A0A8V0WZG9 exodeoxyribonuclease III in Gallus gallus

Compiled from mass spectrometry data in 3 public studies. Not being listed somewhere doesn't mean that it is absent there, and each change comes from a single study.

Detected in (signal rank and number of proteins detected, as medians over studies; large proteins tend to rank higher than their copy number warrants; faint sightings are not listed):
brain	no. 690 of 6300 (1 study)
liver	no. 1100 of 5300 (1 study)
DT40 cells	no. 1700 of 4100 (1 study)

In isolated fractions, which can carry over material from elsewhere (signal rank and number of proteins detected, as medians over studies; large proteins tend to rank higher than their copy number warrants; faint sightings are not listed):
DT40 cells, chromatin	no. 600 of 4200 (1 study)